**Nova2 RNA-binding protein Nova-2, Mus musculus**

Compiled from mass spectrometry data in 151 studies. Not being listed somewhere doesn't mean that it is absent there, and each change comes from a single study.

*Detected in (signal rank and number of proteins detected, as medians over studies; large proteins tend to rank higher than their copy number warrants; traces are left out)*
* primary neurons: no. 920 of 9200 (1 study)
* cortical neurons: no. 750 of 6000 (5 studies, 570 to 830)
* neocortex: no. 760 of 5100 (1 study)
* embryonic cerebral cortex: no. 970 of 6200 (2 studies, 450 to 1500)
* liver endothelial cells: no. 880 of 4100 (1 study)
* spinal cord stem cell cultures: no. 1000 of 4900 (1 study)
* cortico-hippocampal neurons: no. 980 of 4000 (1 study)
* cortical cultures (Mus musculus with Human alphaherpesvirus 1): no. 1100 of 4100 (1 study)
* hippocampal neurons: no. 1500 of 8000 (1 study)
* bEnd.3 cells: no. 1200 of 5300 (2 studies, 830 to 1600)
* spinal cord neural stem cells: no. 1300 of 5400 (1 study)
* cortex: no. 1300 of 5400 (2 studies, 980 to 1700)
* cortical cultures: no. 1200 of 4200 (1 study)
* dentate gyrus: no. 1300 of 3800 (2 studies, 1200 to 1300)
* head: no. 1600 of 5800 (1 study)
* thalamus: no. 2000 of 8800 (1 study)
* Neuro-2a cells: no. 1600 of 5500 (2 studies, 1200 to 2100)
* liver sinusoidal endothelial cells: no. 1800 of 6500 (1 study)
* hippocampus: no. 1700 of 5300 (22 studies, middle half 1200 to 2100)
* spinal cord: no. 1700 of 5300 (2 studies, 1300 to 2200)
* prefrontal cortex: no. 1800 of 5600 (4 studies, 950 to 2100)
* glomerular endothelial cells: no. 1600 of 4000 (1 study)
* motor cortex: no. 1100 of 2100 (1 study)
* cerebral cortex: no. 1700 of 4800 (10 studies, middle half 1600 to 2100)
* cerebellum: no. 1900 of 6000 (5 studies, 740 to 3200)
* NSC-34 cells: no. 2000 of 6300 (1 study)
* mixed forebrain culture: no. 1500 of 3300 (1 study)
* striatum: no. 1800 of 5100 (7 studies, 1400 to 3300)
* nucleus accumbens: no. 1900 of 5400 (1 study)
* brain: no. 1900 of 5400 (30 studies, middle half 1500 to 2500)
* cultured hippocampal neurons: no. 1700 of 4400 (1 study)
* olfactory bulb: no. 1700 of 3600 (3 studies, 1400 to 1800)
* neuroblastoma tumor: no. 2600 of 8200 (2 studies)
* medial prefrontal cortex: no. 1400 of 2400 (1 study)
* retina: no. 2200 of 5300 (6 studies, 1100 to 3400)
* embryonic stem cells: no. 2700 of 6400 (5 studies, 720 to 3700)
* cardiac outflow tract: no. 2700 of 6200 (1 study)
* hypothalamus: no. 2700 of 6000 (5 studies, 1600 to 3700)
* forebrain: no. 3000 of 7600 (1 study)
* brain endothelial cells: no. 2600 of 5500 (3 studies, 1700 to 2700)
* embryo: no. 2700 of 5700 (1 study)
* gastruloids: no. 2600 of 5000 (1 study)
* BV-2 cells: no. 3500 of 8100 (1 study)
* glomerulus: no. 3400 of 7400 (2 studies, 1600 to 5100)
* heart left ventricle: no. 2900 of 5000 (1 study)
* kidney glomerulus: no. 4100 of 8800 (1 study)
* cultured microglia: no. 3700 of 7000 (1 study)
* pluripotent stem cells: no. 3700 of 7000 (1 study)
* lung: no. 4100 of 8400 (5 studies, 2000 to 5200)
* B16 cells: no. 3400 of 5600 (1 study)
* mammary xenograft tumor (Homo sapiens with Mus musculus): no. 4300 of 8100 (1 study)
* LLC cells: no. 3600 of 5500 (1 study)
* pancreatic islets: no. 3700 of 5900 (3 studies, 3100 to 5400)
* midbrain: no. 3500 of 5100 (1 study)
* brown adipose tissue: no. 4000 of 6300 (2 studies, 2600 to 5400)
* liver: no. 5600 of 11000 (1 study)
* kidney: no. 5600 of 11000 (1 study)
* astrocytes: no. 4300 of 6200 (1 study)
* subcutaneous adipose tissue: no. 5700 of 8700 (1 study)
* anterior presomitic mesoderm: no. 5400 of 7800 (1 study)
* visceral adipose tissue: no. 5800 of 8700 (1 study)
* glomeruli: no. 6500 of 9700 (1 study)

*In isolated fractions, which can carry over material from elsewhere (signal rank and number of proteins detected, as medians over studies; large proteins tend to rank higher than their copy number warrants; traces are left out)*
* brain, nucleus: no. 250 of 3100 (1 study)
* stem cells, chromatin: no. 370 of 4300 (1 study)
* brain, pericentric heterochromatin: no. 400 of 2800 (1 study)
* forebrain excitatory neurons, nucleus: no. 440 of 2100 (1 study)
* cerebral cortex, synaptic fraction: no. 390 of 1700 (1 study)
* cortical neurons, membranes: no. 580 of 1900 (1 study)
* cortical neuron soma, soma: no. 1000 of 5800 (1 study)

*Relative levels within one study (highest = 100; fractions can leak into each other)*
* glomerular endothelial cells 100
* microglia 100, BV-2 cells 29, cultured microglia 17
* brain 100, liver 29, kidney 29
* brain 100, lung 37

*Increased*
* Compound 27 Elovl1 inhibitor (7 days) vs vehicle — membrane fraction of bone marrow cells from INR leukemic mice co-cultured with bone marrow endothelial cells — 1.9× (n=3)
* high-fat diet vs normal chow diet — interscapular brown adipose tissue of mice — 1.3× (n=4)
* insulin glargine vs vehicle, in Atm knockout — cerebellum of adult mice — 1.6× (n=3)
* day 3 vs day 0 of reprogramming, wild-type — mouse embryonic fibroblasts and early iPSC colonies during reprogramming with Yamanaka factors — quantified only in WT day 3 (n=3)
* day 3 vs day 0 of reprogramming, CYLD-deficient — mouse embryonic fibroblasts and early iPSC colonies during reprogramming with Yamanaka factors — quantified only in KO day 3 (n=3)
* E15.5 vs E14 — neocortex lysate of CD-1 mice — 2.3× (n=3)

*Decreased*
* 4 weeks vs 1 week of age — brain of C57BL/6J mice — 2.1× (n=9)
* 48 h vs 0 h — mouse embryonic stem cell-derived gastruloids — 1.9× (n=3)
* 72 h vs 0 h — mouse embryonic stem cell-derived gastruloids — 2× (n=3)
* 96 h vs 0 h — mouse embryonic stem cell-derived gastruloids — 2.1× (n=3)
* 120 h vs 0 h — mouse embryonic stem cell-derived gastruloids — 2× (n=3)

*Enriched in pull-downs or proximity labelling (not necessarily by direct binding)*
* UV cross-linked vs non-cross-linked, R6/2 model — RNA-bound peptides from brain cells of 12-week-old wild-type and R6/2 Huntington's disease model mice — 140× (n=5)
* CLOCK pull-down vs IgG control, ZT4 — chromatin immunoprecipitates from formaldehyde-crosslinked lung of C57BL/6N mice — 2.4× (n=3)

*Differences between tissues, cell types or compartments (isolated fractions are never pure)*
* hippocampus vs cerebral cortex — Mus musculus — 1.7× lower (n=16)
* kidney vs brain — Mus musculus — 3.5× lower (n=2)
* liver vs brain — Mus musculus — 3.4× lower (n=2)
* mesangial cells vs endothelial cells — Mus musculus — quantified only in endothelial (n=5)
* podocytes vs endothelial cells — Mus musculus — quantified only in endothelial (n=5)

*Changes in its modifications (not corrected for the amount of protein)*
* T27 phosphorylation (A0A1W2P872): pilocarpine-induced status epilepticus vs mock treatment, both 4 h after, diazepam given to both — hippocampus of adult male C57BL/6N mice — 2.5× higher (n=4)